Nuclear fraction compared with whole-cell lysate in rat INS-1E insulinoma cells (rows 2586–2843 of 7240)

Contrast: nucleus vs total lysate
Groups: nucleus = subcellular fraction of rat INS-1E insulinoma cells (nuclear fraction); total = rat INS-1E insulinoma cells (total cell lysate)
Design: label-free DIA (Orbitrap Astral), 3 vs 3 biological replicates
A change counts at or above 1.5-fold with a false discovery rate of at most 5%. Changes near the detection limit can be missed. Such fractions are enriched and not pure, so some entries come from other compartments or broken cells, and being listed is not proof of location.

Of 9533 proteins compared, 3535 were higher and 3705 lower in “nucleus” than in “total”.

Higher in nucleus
Gulp1 (PTB domain-containing engulfment adapter protein 1) [Q5PQS4]: 5.3×, 3/3 agree; Mta3 (Metastasis associated 1 family, member 3) [A0A0G2JTK6]: 5.3×, 3/3 agree; Sgo2 (Shugoshin 2) [A0ABK0LTV4]: 5.3×, 3/3 agree; Prpf31 (U4/U6 small nuclear ribonucleoprotein Prp31) [D3ZI68]: 5.2×, 3/3 agree; Snrpd1 (Small nuclear ribonucleoprotein Sm D1) [A6KNE7]: 5.2×, 3/3 agree; Zbtb9 (Zinc finger and BTB domain containing 9) [Q6MGD2]: 5.2×, 3/3 agree; Gas2l1 (Growth arrest-specific 2 like 1) [A0A0G2KAY0]: 5.2×, 3/3 agree; Pard6g (Par-6 family cell polarity regulator gamma) [A0ABK0M1M4]: 5.2×, 3/3 agree; Ddx41 (RNA helicase) [A0A8I6GGV4]: 5.2×, 3/3 agree.
Zbtb45 (Zinc finger and BTB domain containing 45) [D4A1A3]: 5.2×, 3/3 agree; Poc1a (POC1 centriolar protein homolog A) [A0A8I5ZQ11]: 5.2×, 3/3 agree; Cep57 (Centrosomal protein of 57 kDa) [B4F7A7]: 5.2×, 3/3 agree; Ints6 (Integrator complex subunit 6) [A0A8I6AP01]: 5.2×, 3/3 agree; Brd7 (Bromodomain containing 7) [A0A0G2JTM7]: 5.2×, 3/3 agree; Krt18 (Keratin, type I cytoskeletal 18) [Q5BJY9]: 5.2×, 3/3 agree; Zfp108 (Zinc finger protein 108) [A0A8I6AF39]: 5.2×, 3/3 agree; Cacna2d2 (Voltage-dependent calcium channel subunit alpha-2/delta-2) [Q8CFG6]: 5.2×, 3/3 agree; Lsm3 (U6 snRNA-associated Sm-like protein LSm3) [D4A7U6]: 5.2×, 3/3 agree.
Ssx2ip (Afadin- and alpha-actinin-binding protein) [Q8CGZ2]: 5.2×, 3/3 agree; Ssb (Small RNA binding exonuclease protection factor La) [F7FK94]: 5.2×, 3/3 agree; Dhx9 (ATP-dependent RNA helicase A) [A0A8I6ABZ7]: 5.2×, 3/3 agree; Zfp189 (Zinc finger protein 189) [A0A0G2K0C7]: 5.2×, 3/3 agree; Tcf12 (Transcription factor 12) [P51514]: 5.2×, 3/3 agree; L3mbtl3 (L3MBTL histone methyl-lysine binding protein 3) [A0A8I5ZZG3]: 5.2×, 3/3 agree; Zfp771 (Zinc finger protein 771) [F1M1R7]: 5.2×, 3/3 agree; Tmem11 (Transmembrane protein 11, mitochondrial) [B0BN86]: 5.2×, 3/3 agree; Uhrf2 (E3 ubiquitin-protein ligase UHRF) [D3ZK36]: 5.2×, 3/3 agree.
Cdkn2aipnl (CDKN2AIP N-terminal-like protein) [Q5RK03]: 5.2×, 3/3 agree; Rev1 (DNA repair protein REV1) [D3ZRU9]: 5.2×, 3/3 agree; Pabpn1 (Polyadenylate-binding protein 2) [G3V7Z8]: 5.2×, 3/3 agree; Exosc4 (Exosome complex component RRP41) [D4A4Y0]: 5.2×, 3/3 agree; Zfr (Zinc finger RNA-binding protein) [A0A0G2K6C9]: 5.2×, 3/3 agree; Nup58 (Nucleoporin p58/p45) [P70581]: 5.2×, 3/3 agree; Lynx1 (Ly-6/neurotoxin-like protein 1) [D4A6F2]: 5.2×, 3/3 agree; Zfp709 (Zinc finger protein 709) [A0A0G2KAB4]: 5.2×, 3/3 agree; Toe1 (Target of EGR1 protein 1) [A0A0G2JZE8]: 5.1×, 3/3 agree.
Klhl15 (Kelch-like protein 15) [D3ZA50]: 5.1×, 3/3 agree; Hdac2 (Histone deacetylase 2) [A0ABK0LVE7]: 5.1×, 3/3 agree; Gpatch1 (G patch domain containing 1) [A0ABK0L2T3]: 5.1×, 3/3 agree; Zc3h13 (Zinc finger CCCH type containing 13) [E9PSN4]: 5.1×, 3/3 agree; Zfp449 (Zinc finger protein 449) [M0R5T3]: 5.1×, 3/3 agree; Fancg (FA complementation group G) [A0A0G2JWL4]: 5.1×, 3/3 agree; Orc2 (Origin recognition complex subunit 2) [Q75PQ8]: 5.1×, 3/3 agree; Ddx39a (ATP-dependent RNA helicase DDX39A) [Q5U216]: 5.1×, 3/3 agree; Bcas2 (Pre-mRNA-splicing factor SPF27) [B5DFM8]: 5.1×, 3/3 agree.
Shank1 (SH3 and multiple ankyrin repeat domains protein 1) [Q9WV48]: 5.1×, 3/3 agree; Cbx4 (Chromobox 4) [A0A8I6ACN6]: 5.1×, 3/3 agree; Pik3c2a (Phosphatidylinositol 4-phosphate 3-kinase C2 domain-containing subunit alpha) [D3ZTF6]: 5.1×, 3/3 agree; Mxi1 (MAX interactor 1, dimerization protein) [A0ABK0LPN7]: 5.1×, 3/3 agree; Frs3 (Fibroblast growth factor receptor substrate 3) [Q52RG8]: 5.1×, 3/3 agree; Ring1 (E3 ubiquitin-protein ligase RING1) [Q6MGB6]: 5.1×, 3/3 agree; Rnf2 (E3 ubiquitin-protein ligase RING2) [A0A8I6GLZ9]: 5.1×, 3/3 agree; Rtn4r (Reticulon 4 receptor) [A0ABK0LB56]: 5.1×, 3/3 agree; Tnk2 (Activated CDC42 kinase 1) [F1M7W9]: 5.1×, 3/3 agree.
Cdyl (Chromodomain Y-like) [A0A8I6G3K3]: 5.1×, 3/3 agree; Cenpt (Centromere protein T) [Q561R1]: 5.1×, 3/3 agree; Troap (Trophinin associated protein) [D3ZLZ9]: 5.1×, 3/3 agree; Bahd1 (Bromo adjacent homology domain containing 1) [A0ABK0LJ70]: 5.1×, 3/3 agree; Lcorl (Ligand dependent nuclear receptor corepressor-like) [A0A8I6GLM1]: 5.1×, 3/3 agree; Ctnnal1 (Alpha-catulin) [D4A739]: 5.1×, 3/3 agree; Abtb3 (Ankyrin repeat- and BTB/POZ domain-containing protein 3) [D4AC89]: 5.1×, 3/3 agree; Cox17 (Cytochrome c oxidase copper chaperone COX17) [A0ABK0L402]: 5.1×, 3/3 agree; Lrrfip2 (Leucine-rich repeat flightless-interacting protein 2) [A0A8I5ZQP7]: 5×, 3/3 agree.
Nsmce2 (E3 SUMO-protein ligase NSE2) [Q4V8A0]: 5×, 3/3 agree; Zfp483 (Zinc finger protein 483) [A6KDV6]: 5×, 3/3 agree; Cep135 (Centrosomal protein 135) [A0A8I6AQK7]: 5×, 3/3 agree; Sfmbt1 (Scm-like with four MBT domains protein 1) [Q9JMD2]: 5×, 3/3 agree; Dnaja3 (DnaJ homolog subfamily A member 3, mitochondrial) [A0A0G2K5E4]: 5×, 3/3 agree; Cc2d2a (Coiled-coil and C2 domain containing 2A) [A0A0G2K9D9]: 5×, 3/3 agree; Uspl1 (Ubiquitin specific peptidase like 1) [M0R4X8]: 5×, 3/3 agree; Morc3 (MORC family CW-type zinc finger 3) [A0A096MIX0]: 5×, 3/3 agree; Rbm18 (Probable RNA-binding protein 18) [G3V6X2]: 5×, 3/3 agree.
Epb41l4b (Band 4.1-like protein 4B) [B2RYE5]: 5×, 3/3 agree; Orc4 (Origin recognition complex subunit 4) [A0A8I5Y5K9]: 5×, 3/3 agree; Car15 (carbonic anhydrase) [D3ZBQ6]: 5×, 3/3 agree; Rpp40 (Ribonuclease P protein subunit p40) [Q5BK64]: 5×, 3/3 agree; Kdm4c ([histone H3]-trimethyl-L-lysine(9) demethylase) [F1LS62]: 5×, 3/3 agree; Pcnt (Pericentrin) [A0ABK0LT86]: 5×, 3/3 agree; Gpc4 (Glypican 4) [Q642B0]: 5×, 3/3 agree; Pde9a (High affinity cGMP-specific 3',5'-cyclic phosphodiesterase 9A) [Q8QZV1]: 5×, 3/3 agree; Lamtor2 (Late endosomal/lysosomal adaptor, MAPK and MTOR activator 2) [A0ABK0LZB2]: 5×, 3/3 agree.
Rrp1b (Ribosomal RNA processing 1B) [D3ZY39]: 5×, 3/3 agree; Ckap2l (Cytoskeleton associated protein 2-like) [D3Z8Z9]: 5×, 3/3 agree; Pwp1 (PWP1 homolog, endonuclein) [A0ABK0LFY1]: 5×, 3/3 agree; Son (Protein SON) [F1MAQ7]: 5×, 3/3 agree; C5h1orf216 (Similar to human chromosome 1 open reading frame 216) [A0ABK0LHC1]: 5×, 3/3 agree; Ints2 (BRCA1 interacting helicase 1) [A0A096MJ28]: 5×, 3/3 agree; Ctbp2 (C-terminal-binding protein 2) [Q9EQH5]: 5×, 3/3 agree; Vrk2 (non-specific serine/threonine protein kinase) [A0ABK0LBP5]: 5×, 3/3 agree; Rgs7 (Regulator of G-protein signaling 7) [A0A8I5YBW3]: 5×, 3/3 agree.
Rbbp7 (Histone-binding protein RBBP7) [Q71UF4]: 5×, 3/3 agree; Nol4l (Nucleolar protein 4-like) [A0ABK0LMK3]: 5×, 3/3 agree; Tmem237 (Transmembrane protein 237) [A0A0G2K7G5]: 5×, 3/3 agree; Dclre1a (DNA cross-link repair 1A protein) [D3Z924]: 5×, 3/3 agree; Mapk8ip2 (C-Jun-amino-terminal kinase-interacting protein 2) [G3V9M2]: 5×, 3/3 agree; Ctbp1 (C-terminal-binding protein 1) [Q9Z2F5]: 5×, 3/3 agree; Ing2 (Inhibitor of growth protein) [A0ABZ3NNN7]: 5×, 3/3 agree; Pcm1 (Pericentriolar material 1) [A0A8I5ZUW5]: 4.9×, 3/3 agree; Cobl (Cordon-bleu WH2 repeat protein) [A0A0G2K2Q1]: 4.9×, 3/3 agree.
Eftud2 (116 kDa U5 small nuclear ribonucleoprotein component) [F1LM66]: 4.9×, 3/3 agree; Arid2 (AT-rich interactive domain-containing protein 2) [D3ZJU0]: 4.9×, 3/3 agree; Zfp160 (Zinc finger protein 160) [A0A0G2K0R0]: 4.9×, 3/3 agree; Wdr12 (Ribosome biogenesis protein WDR12) [P61480]: 4.9×, 3/3 agree; Dlgap2 (Disks large-associated protein 2) [P97837]: 4.9×, 3/3 agree; Fbxo41 (F-box protein 41) [A0A0G2K9A9]: 4.9×, 3/3 agree; Tardbp (TAR DNA-binding protein 43) [A0A8I6GLU8]: 4.9×, 3/3 agree; Zscan26 (Zinc finger and SCAN domain containing 26) [A0ABK0L057]: 4.9×, 3/3 agree; Tead1 (TEA domain transcription factor 1) [A0A0G2K2N3]: 4.9×, 3/3 agree.
Smpdl3b (Acid sphingomyelinase-like phosphodiesterase) [Q4V7D9]: 4.9×, 3/3 agree; Epb41l4a (Erythrocyte membrane protein band 4.1 like 4A) [A0ABK0LZZ8]: 4.9×, 3/3 agree; Ofd1 (Ofd1 centriole and centriolar satellite protein) [A0A8I6AA62]: 4.9×, 3/3 agree; Zfp933 (Zinc finger protein 933) [A0A0G2K4R3]: 4.9×, 3/3 agree; Lrwd1 (Leucine-rich repeat and WD repeat-containing protein 1) [A0A140UHX1]: 4.9×, 3/3 agree; Pop7 (Ribonuclease P protein subunit p20) [D3ZQJ2]: 4.9×, 3/3 agree; Hnrnph3 (Heterogeneous nuclear ribonucleoprotein H3) [D4ABK7]: 4.9×, 3/3 agree; Hmbox1 (Homeobox containing 1) [A0ABK0LWA0]: 4.9×, 3/3 agree; Cep164 (Centrosomal protein 164) [A0ABK0LAB6]: 4.9×, 3/3 agree.
Zdhhc18 (Palmitoyltransferase ZDHHC18) [Q2TGJ1]: 4.9×, 3/3 agree; Ints15 (Integrator complex subunit 15) [F1M0G5]: 4.9×, 3/3 agree; Ppp1r8 (Protein phosphatase 1, regulatory subunit 8) [A0ABZ3NNL5]: 4.9×, 3/3 agree; Daxx (Death domain-associated protein 6) [A0A8I6GLP1]: 4.9×, 3/3 agree; Rsbn1l (Round spermatid basic protein 1-like) [A0A8I6AD71]: 4.9×, 3/3 agree; Pcsk6 (Proprotein convertase subtilisin/kexin type 6) [Q63415]: 4.9×, 3/3 agree; Znf354b (Zinc finger protein 454) [A0ABK0L7Y9]: 4.9×, 3/3 agree; Pcgf2 (Polycomb group RING finger protein 2) [A6HIL7]: 4.9×, 3/3 agree; Ecsit (Evolutionarily conserved signaling intermediate in Toll pathway, mitochondrial) [Q5XIC2]: 4.9×, 3/3 agree.
Ints4 (Integrator complex subunit 4) [A0ABK0M8R3]: 4.9×, 3/3 agree; Bicra (BRD4 interacting chromatin remodeling complex associated protein) [A0A8I6A4I1]: 4.9×, 3/3 agree; Cadm2 (Cell adhesion molecule 2) [Q1WIM2]: 4.9×, 3/3 agree.

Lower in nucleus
Ddhd2 (DDHD domain containing 2) [D3ZJ91]: 5×, 3/3 agree; Vps51 (Vacuolar protein sorting-associated protein 51 homolog) [F1M4I4]: 5×, 3/3 agree; Elp5 (Elongator complex protein 5) [B0BMU7]: 5×, 3/3 agree; Usp8 (Ubiquitin carboxyl-terminal hydrolase 8) [D3ZN39]: 5×, 3/3 agree; Cog3 (Conserved oligomeric Golgi complex subunit 3) [A0ABK0LEZ8]: 5×, 3/3 agree; Gstk1 (Glutathione S-transferase kappa 1) [P24473]: 5×, 3/3 agree; Abcf3 (ATP-binding cassette sub-family F member 3) [Q66H39]: 5×, 3/3 agree; Trappc11 (Trafficking protein particle complex subunit 11) [A0A0G2K1K5]: 5×, 3/3 agree; Elp1 (Elongator complex protein 1) [F1LP76]: 5×, 3/3 agree; Fam222b (Family with sequence similarity 222, member B) [A0ABK0L6G3]: 5×, 2/2 agree; Iscu (Iron-sulfur cluster assembly enzyme ISCU) [B2RZ79]: 4.9×, 3/3 agree; Pkn2 (Serine/threonine-protein kinase N2) [F1LPA4]: 4.9×, 3/3 agree; Prpsap1 (Phosphoribosyl pyrophosphate synthetase-associated protein 1) [G3V7B5]: 4.9×, 3/3 agree; Rabac1 (Prenylated Rab acceptor protein 1) [O35394]: 4.9×, 3/3 agree.
Cul3 (Cullin-3) [B5DF89]: 4.9×, 3/3 agree; Tbc1d23 (TBC1 domain family member 23) [D4AAH9]: 4.9×, 3/3 agree; Exoc3 (Aryl-hydrocarbon receptor repressor) [A0A8L2QA79]: 4.9×, 3/3 agree; Kif3b (Kinesin-like protein) [A0ABK0LAF7]: 4.9×, 3/3 agree; Parvb (Parvin, beta) [A0A0G2KB09]: 4.9×, 3/3 agree; Inpp5j (Phosphatidylinositol 4,5-bisphosphate 5-phosphatase A) [Q9JMC1]: 4.9×, 2/2 agree; Efhd2 (EF-hand domain-containing protein D2) [Q4FZY0]: 4.9×, 3/3 agree; Fbxo22 (F-box protein 22) [A0ABK0LTM9]: 4.9×, 3/3 agree; Asnsd1 (Asparagine synthetase domain-containing protein 1) [D3ZWR3]: 4.9×, 3/3 agree; Sik3 (Serine/threonine-protein kinase SIK3) [M0RD40]: 4.9×, 3/3 agree; Tbpl1 (TATA box-binding protein-like 1) [A0A8I6A122]: 4.9×, 3/3 agree; Snx15 (Sorting nexin-15) [Q4V896]: 4.9×, 3/3 agree; Wnk2 (non-specific serine/threonine protein kinase) [A0A8I5ZRK5]: 4.9×, 3/3 agree; Hgh1 (Protein HGH1 homolog) [Q6AY79]: 4.9×, 3/3 agree.
G6pc1 (Proteasome activator complex subunit 3) [F7EVD4]: 4.9×, 3/3 agree; Nudt9 (ADP-ribose pyrophosphatase, mitochondrial) [Q5XIG0]: 4.9×, 3/3 agree; Stard4 (StAR-related lipid transfer protein 4) [D3Z9I9]: 4.9×, 2/2 agree; Adrm1 (Proteasomal ubiquitin receptor ADRM1) [Q9JMB5]: 4.8×, 3/3 agree; Diaph2 (Diaphanous-related formin 2) [A0A8I5ZLR9]: 4.8×, 3/3 agree; Sh3bp1 (SH3 domain-binding protein 1) [D3ZFJ3]: 4.8×, 3/3 agree; Ppip5k2 (Inositol hexakisphosphate and diphosphoinositol-pentakisphosphate kinase) [A0A096MKF1]: 4.8×, 3/3 agree; Prmt5 (Protein arginine N-methyltransferase 5) [D4A0E8]: 4.8×, 3/3 agree; Prpf39 (Pre-mRNA-processing factor 39) [D4A5S9]: 4.8×, 3/3 agree; Siae (Sialate O-acetylesterase) [A0A0A0MY22]: 4.8×, 3/3 agree; Khdc4 (KH homology domain-containing protein 4) [F1LM38]: 4.8×, 3/3 agree; Ctsb (Cathepsin B) [Q6IN22]: 4.8×, 3/3 agree; Scyl1 (N-terminal kinase-like protein) [Q5M9F8]: 4.8×, 3/3 agree; Wdr45 (WD repeat domain phosphoinositide-interacting protein 4) [Q5U2Y0]: 4.8×, 3/3 agree.
Trappc13 (Trafficking protein particle complex subunit 13) [Q5M887]: 4.8×, 3/3 agree; Dtnbp1 (Dysbindin) [Q5M834]: 4.8×, 3/3 agree; Asb13 (Ankyrin repeat and SOCS box-containing 13) [D3ZEJ6]: 4.8×, 2/2 agree; Bag3 (BAG family molecular chaperone regulator 3) [A6IA08]: 4.8×, 3/3 agree; Fam114a1 (Family with sequence similarity 114, member A1) [D4A777]: 4.8×, 3/3 agree; Wdr77 (Methylosome protein WDR77) [Q4QR85]: 4.8×, 3/3 agree; Ywhaq (14-3-3 protein theta) [P68255]: 4.8×, 3/3 agree; Mpst (3-mercaptopyruvate sulfurtransferase) [P97532]: 4.8×, 3/3 agree; Smyd3 (Histone-lysine N-methyltransferase SMYD3) [Q4V8B9]: 4.8×, 3/3 agree; Ube2s (Ubiquitin-conjugating enzyme E2 S) [B5DFI8]: 4.8×, 2/2 agree; Btaf1 (B-TFIID TATA-box binding protein associated factor 1) [A0A8I5ZQD2]: 4.8×, 3/3 agree; Naa25 (N-alpha-acetyltransferase 25, NatB auxiliary subunit) [Q6QI44]: 4.8×, 3/3 agree; Stk4 (non-specific serine/threonine protein kinase) [A0A8I5Y708]: 4.8×, 3/3 agree; Accs (1-aminocyclopropane-1-carboxylate synthase-like) [F1LXH1]: 4.8×, 2/2 agree.
Pik3ca (Phosphatidylinositol 4,5-bisphosphate 3-kinase catalytic subunit alpha isoform) [A0A0G2K344]: 4.8×, 3/3 agree; Mdh2 (Malate dehydrogenase, mitochondrial) [P04636]: 4.7×, 3/3 agree; Lpin3 (phosphatidate phosphatase) [A0A8J8YGA4]: 4.7×, 3/3 agree; Dnajc19 (Mitochondrial import inner membrane translocase subunit TIM14) [A0A8I6A0C7]: 4.7×, 3/3 agree; Tmem102 (Transmembrane protein 102) [F1M0L2]: 4.7×, 2/2 agree; Arhgef18 (Rho/Rac guanine nucleotide exchange factor 18) [A0ABK0L5B4]: 4.7×, 3/3 agree; Myh9 (Myosin-9) [A0A8J8XU90]: 4.7×, 3/3 agree; Sh2b1 (SH2B adaptor protein 1) [M0R617]: 4.7×, 3/3 agree; Slc41a1 (Solute carrier family 41 member) [A0ABK0LDX1]: 4.7×, 2/2 agree; Vps4a (Vacuolar protein sorting-associated protein 4A) [Q793F9]: 4.7×, 3/3 agree; Atg16l1 (Autophagy-related protein 16-1) [D3ZFK6]: 4.7×, 3/3 agree; Map3k7 (Mitogen-activated protein kinase kinase kinase 7) [P0C8E4]: 4.7×, 3/3 agree; Pik3r1 (Phosphatidylinositol 3-kinase regulatory subunit alpha) [Q63787]: 4.7×, 3/3 agree; Mcee (Methylmalonyl CoA epimerase) [A0A8I6AMQ5]: 4.7×, 3/3 agree.
Cct4 (T-complex protein 1 subunit delta) [Q7TPB1]: 4.7×, 3/3 agree; Usp40 (Ubiquitin carboxyl-terminal hydrolase 40) [D3ZL95]: 4.7×, 3/3 agree; Tk1 (Thymidine kinase) [A0A8I6A703]: 4.7×, 3/3 agree; Nebl (Lasp-2) [A6JM82]: 4.7×, 3/3 agree; Txnrd2 (Thioredoxin reductase 2, mitochondrial) [Q9Z0J5]: 4.7×, 3/3 agree; Kif1a (Kinesin-like protein KIF1A) [F1M4A4]: 4.7×, 3/3 agree; Brf1 (B-related factor 1) [A0ABK0LQE8]: 4.7×, 3/3 agree; Snx30 (Sorting nexin-30) [A0ABK0LGZ3]: 4.7×, 3/3 agree; Cog4 (Conserved oligomeric Golgi complex subunit 4) [A0A8I6A5F9]: 4.7×, 3/3 agree; Tcp1 (T-complex protein 1 subunit alpha) [P28480]: 4.7×, 3/3 agree; Txnl4b (Thioredoxin-like protein) [Q5FVI5]: 4.7×, 2/2 agree; Ntaq1 (Protein N-terminal glutamine amidohydrolase) [Q5BJV9]: 4.7×, 3/3 agree; Nbeal2 (Neurobeachin-like 2) [A0ABK0KY16]: 4.7×, 3/3 agree; Gab2 (GRB2-associated binding protein 2) [A0ABK0LBL6]: 4.7×, 3/3 agree.
Agfg2 (ArfGAP with FG repeats 2) [A0A8I5ZV55]: 4.7×, 3/3 agree; Naa35 (N-alpha-acetyltransferase 35, NatC auxiliary subunit) [Q6DKG0]: 4.6×, 3/3 agree; Dnm2 (Dynamin-2) [P39052]: 4.6×, 3/3 agree; Eci1 (Enoyl-CoA delta isomerase 1, mitochondrial) [P23965]: 4.6×, 3/3 agree; Chmp1a (Charged multivesicular body protein 1A) [A0A8I6GLB8]: 4.6×, 3/3 agree; Kifap3 (Kinesin-associated protein 3) [A0A8I6AJW9]: 4.6×, 3/3 agree; Mrrf (Ribosome-recycling factor, mitochondrial) [Q5RKI9]: 4.6×, 3/3 agree; Ppp3cb (Serine/threonine-protein phosphatase 2B catalytic subunit beta isoform) [P20651]: 4.6×, 3/3 agree; Cct2 (T-complex protein 1 subunit beta) [Q5XIM9]: 4.6×, 3/3 agree; Capns1 (Calpain small subunit 1) [Q64537]: 4.6×, 3/3 agree; Hspe1 (10 kDa heat shock protein, mitochondrial) [P26772]: 4.6×, 3/3 agree; Pelo (Protein pelota homolog) [Q5XIP1]: 4.6×, 3/3 agree; Wnk1 (non-specific serine/threonine protein kinase) [A0A0G2K3A0]: 4.6×, 3/3 agree; Vcpip1 (Deubiquitinating protein VCPIP1) [Q8CF97]: 4.6×, 3/3 agree.
Golt1a (Golgi transport 1A) [D3ZFB0]: 4.6×, 3/3 agree; Elmo2 (Engulfment and cell motility 2) [A0A8I6G6K9]: 4.6×, 3/3 agree; Psme3ip1 (Proteasome activator subunit 3 interacting protein 1) [A0ABK0LQJ9]: 4.6×, 3/3 agree; Vars1 (Valine--tRNA ligase) [Q04462]: 4.6×, 3/3 agree; Ankrd44 (Ankyrin repeat domain 44) [A0ABK0LG50]: 4.6×, 3/3 agree; Cttnbp2nl (CTTNBP2 N-terminal like) [A0ABK0LLA7]: 4.6×, 3/3 agree; Asap2 (ArfGAP with SH3 domain, ankyrin repeat and PH domain 2) [A0A8I6GLF1]: 4.6×, 3/3 agree; Parg (Poly(ADP-ribose) glycohydrolase) [Q9QYM2]: 4.6×, 3/3 agree; Vwa5al1 (von Willebrand factor A domain-containing protein 5A) [A0A8I5Y0W2]: 4.6×, 3/3 agree; Isg20 (Interferon stimulated exonuclease gene 20) [A0A0G2KA38]: 4.6×, 3/3 agree; Smad4 (Mothers against decapentaplegic homolog 4) [O70437]: 4.6×, 3/3 agree; Cct8 (T-complex protein 1 subunit theta) [D4ACB8]: 4.6×, 3/3 agree; Arf4 (ADP-ribosylation factor 4) [A0A8I6AL60]: 4.5×, 3/3 agree; Lyrm1 (LYR motif-containing protein 1) [B2RYU8]: 4.5×, 2/2 agree.
Commd2 (COMM domain containing 2) [D3ZLN7]: 4.5×, 3/3 agree; Ubr2 (E3 ubiquitin-protein ligase) [A0A8I5YBG5]: 4.5×, 3/3 agree; Ptms (Parathymosin) [A0A8L2R1R3]: 4.5×, 2/2 agree; Vil1 (Villin-1) [A6JVU7]: 4.5×, 3/3 agree; Nfkbib (NF-kappa-B inhibitor beta) [Q9JIA3]: 4.5×, 3/3 agree; Ubap1 (Ubiquitin-associated protein 1) [Q5XIS7]: 4.5×, 3/3 agree; Lig4 (DNA ligase) [D4A0U6]: 4.5×, 3/3 agree; Apex1 (DNA repair nuclease/redox regulator APEX1) [P43138]: 4.5×, 3/3 agree; Gsdma (Gasdermin A) [D3ZA32]: 4.5×, 3/3 agree; Tst (Thiosulfate sulfurtransferase) [P24329]: 4.5×, 3/3 agree; Snx7 (Sorting nexin 7) [F7EXP7]: 4.5×, 3/3 agree; Rapgef1 (Rap guanine nucleotide exchange factor 1) [A0A8I5ZRV1]: 4.5×, 2/2 agree; Selenoo (Selenoprotein O) [A0ACD6B5B5]: 4.5×, 3/3 agree; Fbxl16 (F-box/LRR-repeat protein 16) [Q5MJ12]: 4.5×, 3/3 agree.
Tstd3 (Thiosulfate sulfurtransferase like domain containing 3) [A0A8I6GJH7]: 4.5×, 3/3 agree; Fhip1b (FHF complex subunit HOOK-interacting protein 1B) [A0A8L2UJU3]: 4.5×, 3/3 agree; Plaa (Phospholipase A-2-activating protein) [P54319]: 4.5×, 3/3 agree.